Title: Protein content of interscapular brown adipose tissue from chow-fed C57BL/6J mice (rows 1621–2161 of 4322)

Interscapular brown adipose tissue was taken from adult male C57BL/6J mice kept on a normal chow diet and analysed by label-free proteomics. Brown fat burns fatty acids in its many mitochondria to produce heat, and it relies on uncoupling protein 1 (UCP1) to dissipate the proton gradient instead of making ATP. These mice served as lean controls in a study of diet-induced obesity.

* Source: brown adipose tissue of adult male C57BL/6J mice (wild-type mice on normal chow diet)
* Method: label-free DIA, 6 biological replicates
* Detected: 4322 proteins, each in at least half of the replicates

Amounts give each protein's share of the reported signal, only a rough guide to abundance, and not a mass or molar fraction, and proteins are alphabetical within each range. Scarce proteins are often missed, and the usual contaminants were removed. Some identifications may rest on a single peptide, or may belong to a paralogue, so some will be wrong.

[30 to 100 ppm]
* Aars2 [Q14CH7]
* Abcd2 [Q61285]
* Acbd5 [Q5XG73]
* Acin1 [Q9JIX8]
* Acsl3 [Q9CZW4]
* Ado [Q6PDY2]
* Adprh [P54923]
* Adrb3 [P25962]
* Adss2 [P46664]
* Afm [O89020]
* Aldh3a2 [P47740]
* Aldh3b2 [E9Q3E1]
* Aldh7a1 [Q9DBF1]
* Ampd3 [O08739]
* Anks1a [P59672]
* Anpep [P97449]
* Aox1 [O54754]
* Ap1g1 [P22892]
* Api5 [O35841]
* Appl1 [Q8K3H0]
* Aqp7 [O54794]
* Arhgap1 [Q5FWK3]
* Arl3 [Q9WUL7]
* Asl [Q91YI0]
* Asns [Q61024]
* Aspg [A0JNU3]
* Asrgl1 [Q8C0M9]
* Atl2 [Q6PA06]
* Atp4a [Q64436]
* Atp5f1e [P56382]
* Atp6v1f [Q9D1K2]
* Bicd2 [Q921C5]
* Bpifa3 [Q9D9J8]
* Btf3 [Q64152]
* Btnl9 [Q8BJE2]
* Bub3 [Q9WVA3]
* Bzw2 [Q91VK1]
* C4b [P01029]
* C8a [Q8K182]
* C9 [P06683]
* Ca14 [Q9WVT6]
* Ca5b [Q9QZA0]
* Cab39l [Q9DB16]
* Cad [B2RQC6]
* Card19 [Q9D1I2]
* Carm1 [Q9WVG6]
* Casp6 [O08738]
* Ccar2 [Q8VDP4]
* Ccdc112 [A0AUP1]
* Ccdc90b [Q8C3X2]
* Ccs [Q9WU84]
* Cd1d1 [P11609]
* Cdh5 [P55284]
* Cdo1 [P60334]
* Chkb [O55229]
* Ciapin1 [Q8WTY4]
* Clec3b [P43025]
* Clic1 [Q9Z1Q5]
* Clta [O08585]
* Cmtm4 [Q8CJ61]
* Cnn3 [Q9DAW9]
* Cnp [P16330]
* Cnst [Q8CBC4]
* Col18a1 [P39061]
* Col6a6 [Q8C6K9]
* Cops5 [O35864]
* Cops6 [O88545]
* Coro1a [O89053]
* Coro7 [Q9D2V7]
* Cox17 [P56394]
* Crls1 [Q80ZM8]
* Crot [Q9DC50]
* Cryl1 [Q99KP3]
* Cryzl2 [Q3UNZ8]
* Csde1 [Q91W50]
* Csnk2b [P67871]
* Ctnnd1 [P30999]
* Ctps2 [P70303]
* Ctsc [P97821]
* Cttn [Q60598]
* Cul2 [Q9D4H8]
* Cyct [P00015]
* Cyfip1 [Q7TMB8]
* Cyp27a1 [Q9DBG1]
* Cyp4b1 [Q64462]
* Czib [Q8BHG2]
* Dad1 [P61804]
* Dbh [Q64237]
* Dcakd [Q8BHC4]
* Dcbld2 [Q91ZV3]
* Dctn3 [Q9Z0Y1]
* Ddi2 [A2ADY9]
* Dennd4c [A6H8H2]
* Denr [Q9CQJ6]
* Dhrs11 [Q3U0B3]
* Dmac2l [Q9CRA7]
* Dnajc11 [Q5U458]
* Dpp3 [Q99KK7]
* Dpysl3 [Q62188]
* Drg2 [Q9QXB9]
* Dync1li1 [Q8R1Q8]
* Dync1li2 [Q6PDL0]
* Ecscr [Q3TZW0]
* Efl1 [Q8C0D5]
* Eftud2 [O08810]
* Eif2a [Q8BJW6]
* Eif3g [Q9Z1D1]
* Eif3i [Q9QZD9]
* Eif3m [Q99JX4]
* Eif4a3 [Q91VC3]
* Eif4g2 [Q62448]
* Eif5b [Q05D44]
* Emc2 [Q9CRD2]
* Emc6 [Q9CQW0]
* Enpep [P16406]
* Entpd5 [Q9WUZ9]
* Epb41l1 [Q9Z2H5]
* Epha8 [O09127]
* Eprs1 [Q8CGC7]
* Eps15 [P42567]
* Erp44 [Q9D1Q6]
* FAM120A [Q6A0A9]
* Fam98b [Q80VD1]
* Fars2 [Q99M01]
* Farsa [Q8C0C7]
* Fbp2 [P70695]
* Fdxr [Q61578]
* Fitm1 [Q91V79]
* Fkbp9 [Q9Z247]
* Flot1 [O08917]
* Flot2 [Q60634]
* Fmo5 [P97872]
* Galk1 [Q9R0N0]
* Gba1 [P17439]
* Gbp2 [Q9Z0E6]
* Get4 [Q9D1H7]
* Gimap4 [Q99JY3]
* Gk [Q64516]
* Glb1 [P23780]
* Glrx [Q9QUH0]
* Gm2a [Q60648]
* Gmppa [Q922H4]
* Gspt1 [Q8R050]
* Gys2 [Q8VCB3]
* H2bc7/H2bc14/H2bc3/… [P10853]
* Hacd3 [Q8K2C9]
* Hax1 [O35387]
* Hccs [P53702]
* Hcfc1 [Q61191]
* Hdhd5 [Q91WM2]
* Hectd3 [Q3U487]
* Hmox2 [O70252]
* Hnrnpdl [Q9Z130]
* Hsd17b11 [Q9EQ06]
* Hspa2 [P17156]
* Hspb7 [P35385]
* Hspbp1 [Q99P31]
* Htatip2 [Q9Z2G9]
* Htra2 [Q9JIY5]
* Iah1 [Q9DB29]
* Icam2 [P35330]
* Idi1 [P58044]
* Ifitm3 [Q9CQW9]
* Isca1 [Q9D924]
* Isoc2b [Q9DCC7]
* Itih5 [Q8BJD1]
* Itpr1 [P11881]
* Itpr2 [Q9Z329]
* Ivns1abp [Q920Q8]
* Kank2 [Q8BX02]
* Klhl40 [Q9D783]
* Kpna6 [O35345]
* Lamtor3 [O88653]
* Lancl1 [O89112]
* Lman2l [P59481]
* Lpp [Q8BFW7]
* Lrpap1 [P55302]
* Lrrc57 [Q9D1G5]
* Lsm3 [P62311]
* Manf [Q9CXI5]
* Map2k2 [Q63932]
* Map2k6 [P70236]
* Map4 [P27546]
* Mars1 [Q68FL6]
* Mcur1 [Q9CXD6]
* Mlec [Q6ZQI3]
* Mob2 [Q8VI63]
* Mospd1 [Q8VEL0]
* Mrc1 [Q61830]
* Mrc2 [Q64449]
* Mrpl13 [Q9D1P0]
* Mrpl17 [Q9D8P4]
* Mrpl19 [Q9D338]
* Mrpl2 [Q9D773]
* Mrpl21 [Q9D1N9]
* Mrpl43 [Q99N89]
* Mrpl47 [Q8K2Y7]
* Mrpl49 [Q9CQ40]
* Mrps27 [Q8BK72]
* Msrb3 [Q8BU85]
* Mtatp8 [P03930]
* Mtco1 [P00397]
* Mtdh [Q80WJ7]
* Mtg1 [Q8R2R6]
* Mtnd5 [P03921]
* Mtor [Q9JLN9]
* Mup3 [P04939]
* Myg1 [Q9JK81]
* Myh10 [Q61879]
* Myl4 [P09541]
* Mylk [Q6PDN3]
* Myom3 [A2ABU4]
* Myoz2 [Q9JJW5]
* Nagk [Q9QZ08]
* Ncstn [P57716]
* Ndrg1 [Q62433]
* Ndufaf2 [Q59J78]
* Ndufaf4 [Q9D1H6]
* Ndufaf5 [A2APY7]
* Ndufb6 [Q3UIU2]
* Nedd4l [Q8CFI0]
* Nefm [P08553]
* Nhlrc2 [Q8BZW8]
* Nipsnap3b [Q9CQE1]
* Nln [Q91YP2]
* Nlrx1 [Q3TL44]
* Nme3 [Q9WV85]
* Nomo1 [Q6GQT9]
* Nploc4 [P60670]
* Nptn [P97300]
* Nudt19 [P11930]
* Nudt2 [P56380]
* Nudt3 [Q9JI46]
* Nudt7 [Q99P30]
* Nudt8 [Q9CR24]
* Numa1 [E9Q7G0]
* Nutf2 [P61971]
* Obscn [A2AAJ9]
* Ogfr [Q99PG2]
* Ogt [Q8CGY8]
* Ormdl3 [Q9CPZ6]
* Oxa1l [Q8BGA9]
* Oxsr1 [Q6P9R2]
* Pald1 [P70261]
* Pals2 [Q9JLB0]
* Parva [Q9EPC1]
* Pdap1 [Q3UHX2]
* Pde3a [Q9Z0X4]
* Pde3b [Q61409]
* Pdlim3 [O70209]
* Pfas [Q5SUR0]
* Pgrmc1 [O55022]
* Phyh [O35386]
* Pitpnb [P53811]
* Plaa [P27612]
* Plbd2 [Q3TCN2]
* Plcb3 [P51432]
* Pld3 [O35405]
* Plgrkt [Q9D3P8]
* Plin3 [Q9DBG5]
* Plpp3 [Q99JY8]
* Pm20d1 [Q8C165]
* Ppm1f [Q8CGA0]
* Ppm1k [Q8BXN7]
* Ppox [P51175]
* Ppp1cc [P63087]
* Ppp1r3a [Q99MR9]
* Ppp6c [Q9CQR6]
* Prkaa1 [Q5EG47]
* Prkar1a [Q9DBC7]
* Prkra [Q9WTX2]
* Prmt5 [Q8CIG8]
* Prps1 [Q9D7G0]
* Prx [O55103]
* Psmb10 [O35955]
* Psmb8 [P28063]
* Psmb9 [P28076]
* Ptcd3 [Q14C51]
* Ptk2 [P34152]
* Pusl1 [A2ADA5]
* Pycr2 [Q922Q4]
* Q8WUR0 – Protein C19orf12 homolog
* Qrsl1 [Q9CZN8]
* Rab34 [Q64008]
* Rab3a [P63011]
* Rabif [Q91X96]
* Rad23b [P54728]
* Rasip1 [Q3U0S6]
* Rbbp7 [Q60973]
* Rbmxl1 [Q91VM5]
* Rdh13 [Q8CEE7]
* Retsat [Q64FW2]
* Rgcc [Q9DBX1]
* Rhob [P62746]
* Rmnd1 [Q8CI78]
* Rpl35a [O55142]
* Rpl38 [Q9JJI8]
* Rps15 [P62843]
* Rps6ka3 [P18654]
* Rraga [Q80X95]
* Rragc [Q99K70]
* Rufy1 [Q8BIJ7]
* Rufy3 [Q9D394]
* Sae1 [Q9R1T2]
* Sbds [P70122]
* Sbk2 [P0C5K1]
* Scarb1 [Q61009]
* Scrn3 [Q3TMH2]
* Selenop [P70274]
* Sephs1 [Q8BH69]
* Sf3b1 [Q99NB9]
* Sgce [O70258]
* Sh3bgr [Q9WUZ7]
* Sh3glb2 [Q8R3V5]
* Sh3kbp1 [Q8R550]
* Shank3 [Q4ACU6]
* Slc1a3 [P56564]
* Slc25a23 [Q6GQS1]
* Slc25a26 [Q5U680]
* Slc25a44 [Q8BGF9]
* Slc27a2 [O35488]
* Slc30a9 [Q5IRJ6]
* Slc3a2 [P10852]
* Smarcc2 [Q6PDG5]
* Snrnp200 [Q6P4T2]
* Snrpa1 [P57784]
* Snrpd2 [P62317]
* Snrpd3 [P62320]
* Snta1 [Q61234]
* Sntb1 [Q99L88]
* Snx5 [Q9D8U8]
* Sod3 [O09164]
* Sptb [P15508]
* Srp54 [P14576]
* Srp68 [Q8BMA6]
* Srrt [Q99MR6]
* Srsf4 [Q8VE97]
* Srsf9 [Q9D0B0]
* Ssb [P32067]
* Steap3 [Q8CI59]
* Stmn2 [P55821]
* Strn3 [Q9ERG2]
* Sts [P50427]
* Stxbp1 [O08599]
* Stxbp3 [Q60770]
* Sumo1 [P63166]
* Supt4h1a/Supt4h1b [P63271]
* Syap1 [Q9D5V6]
* Sypl2 [O89104]
* Tacc1 [Q6Y685]
* Tap2 [P36371]
* Tapbp [Q9R233]
* Tapbpl [Q8VD31]
* Tbc1d17 [Q8BYH7]
* Tbca [P48428]
* Tcap [O70548]
* Tcea1 [P10711]
* Tdrkh [Q80VL1]
* Tex264 [E9Q137]
* Thy1 [P01831]
* Timm8b [P62077]
* Tjp1 [P39447]
* Tln2 [Q71LX4]
* Tmem135 [Q9CYV5]
* Tmx3 [Q8BXZ1]
* Tnpo1 [Q8BFY9]
* Tom1l2 [Q5SRX1]
* Top1 [Q04750]
* Tpp2 [Q64514]
* Trappc12 [Q8K2L8]
* Trappc4 [Q9ES56]
* Trappc6b [Q9D289]
* Trdn [E9Q9K5]
* Trmt10c [Q3UFY8]
* Trmu [Q9DAT5]
* Tubb6 [Q922F4]
* U2af2 [P26369]
* Uap1 [Q91YN5]
* Uap1l1 [Q3TW96]
* Uba2 [Q9Z1F9]
* Uba6 [Q8C7R4]
* Ube3a [O08759]
* Ugt1a6 [Q64435]
* Umps [P13439]
* Upf1 [Q9EPU0]
* Usp7 [Q6A4J8]
* Vars1 [Q9Z1Q9]
* Vars2 [Q3U2A8]
* Vps13a [Q5H8C4]
* Vps26b [Q8C0E2]
* Vps29 [Q9QZ88]
* Vps4a [Q8VEJ9]
* Washc3 [Q9CR27]
* Wipi2 [Q80W47]
* Xpnpep1 [Q6P1B1]
* Xpo7 [Q9EPK7]
* Yap1 [P46938]
* Yme1l1 [O88967]
* Ywhah [P68510]

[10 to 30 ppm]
* Alg5 [Q9DB25]
* Ap3b1 [Q9Z1T1]
* Aprt [P08030]
* Arhgef6 [Q8K4I3]
* Arsb [P50429]
* As3mt [Q91WU5]
* Atp2b1 [G5E829]
* Atp2b4 [Q6Q477]
* Bak1 [O08734]
* Bckdk [O55028]
* Btd [Q8CIF4]
* Cacna1s [Q02789]
* Cars1 [Q9ER72]
* Cars2 [Q8BYM8]
* Cd34 [Q64314]
* Cdh2 [P15116]
* Cdk6 [Q64261]
* Cdkn2c [Q60772]
* Chordc1 [Q9D1P4]
* Clip2 [Q9Z0H8]
* Commd3 [Q63829]
* Cyp2b10 [P12791]
* Cyrib [Q921M7]
* Dbnl [Q62418]
* Dmd [P11531]
* Dnajb4 [Q9D832]
* Dnajc19 [Q9CQV7]
* Dnajc7 [Q9QYI3]
* Dut [Q9CQ43]
* Ecm1 [Q61508]
* Eea1 [Q8BL66]
* Efr3a [Q8BG67]
* Egfr [Q01279]
* Eif6 [O55135]
* Elac2 [Q80Y81]
* Enpp4 [Q8BTJ4]
* Entpd1 [P55772]
* Epb41 [P48193]
* Etfrf1 [Q91V16]
* Fkbp5 [Q64378]
* Fn3krp [Q8K274]
* Fxn [O35943]
* Galnt2 [Q6PB93]
* Glg1 [Q61543]
* Gng12 [Q9DAS9]
* H3-5/H3c1/H3c2/… [P02301]
* Hmgcs1 [Q8JZK9]
* Hook3 [Q8BUK6]
* Igbp1 [Q61249]
* Ilf3 [Q9Z1X4]
* Inhca [Q9DBD0]
* Inpp1 [P49442]
* Ipo5 [Q8BKC5]
* Irgm1 [Q60766]
* Ist1 [Q9CX00]
* Jup [Q02257]
* Klc1 [O88447]
* Lars1 [Q8BMJ2]
* Lims2 [Q91XD2]
* Lipa [Q9Z0M5]
* Lrrc47 [Q505F5]
* Luc7l2 [Q7TNC4]
* Macf1 [Q9QXZ0]
* Map1s [Q8C052]
* Metap2 [O08663]
* Mob1b/Mob1a [Q8BPB0]
* Mocs2 [Q9Z224]
* Mpi [Q924M7]
* Mrpl16 [Q99N93]
* Mrpl41 [Q9CQN7]
* Mrpl48 [Q8JZS9]
* Mrps17 [Q9CQE3]
* Mrps18a [Q99N85]
* Mrps7 [Q80X85]
* Myct1 [Q8R411]
* Myo1b [P46735]
* Myo6 [Q64331]
* Nae1 [Q8VBW6]
* Nectin2 [P32507]
* Nes [Q6P5H2]
* Nubpl [Q9CWD8]
* Nudcd2 [Q9CQ48]
* P03987 – Ig gamma-3 chain C region
* Pbxip1 [Q3TVI8]
* Pcolce [Q61398]
* Pdcd5 [P56812]
* Pea15 [Q62048]
* Pepd [Q11136]
* Pin4 [Q9CWW6]
* Plcd1 [Q8R3B1]
* Plxna1 [P70206]
* Pm20d2 [A3KG59]
* Pnkd [Q69ZP3]
* Ppif [Q99KR7]
* Ppil1 [Q9D0W5]
* Ppl [Q9R269]
* Ppp1r2 [Q9DCL8]
* Ppp3r1 [Q63810]
* Ppp6r3 [Q922D4]
* Prmt1 [Q9JIF0]
* Prpsap2 [Q8R574]
* Ptges [Q9JM51]
* Ptpmt1 [Q66GT5]
* Puf60 [Q3UEB3]
* Rab3gap1 [Q80UJ7]
* Rbp4 [Q00724]
* Rps6kb1 [Q8BSK8]
* S100a4 [P07091]
* Sap18 [O55128]
* Scfd1 [Q8BRF7]
* Sec23a [Q01405]
* Serpina3n [Q91WP6]
* Serping1 [P97290]
* Sf3b3 [Q921M3]
* Sh2b2 [Q9JID9]
* Slc25a16 [Q8C0K5]
* Slc36a2 [Q8BHK3]
* Slc44a2 [Q8BY89]
* Slc6a2 [O55192]
* Slfn5 [Q8CBA2]
* Smc3 [Q9CW03]
* Snca [O55042]
* Sntb2 [Q61235]
* Snu13 [Q9D0T1]
* Srsf2 [Q62093]
* Stx8 [O88983]
* Sun1 [Q9D666]
* Sun2 [Q8BJS4]
* Supv3l1 [Q80YD1]
* Syngr1 [O55100]
* Tbc1d13 [Q8R3D1]
* Tial1 [P70318]
* Tmco1 [Q921L3]
* Tmem177 [Q8BPE4]
* Tns2 [Q8CGB6]
* Tomm20 [Q9DCC8]
* Uqcc3 [Q8K2T4]
* Usp9x [P70398]
* Vkorc1l1 [Q6TEK5]
* Vldlr [P98156]
* Vta1 [Q9CR26]
* Xpo1 [Q6P5F9]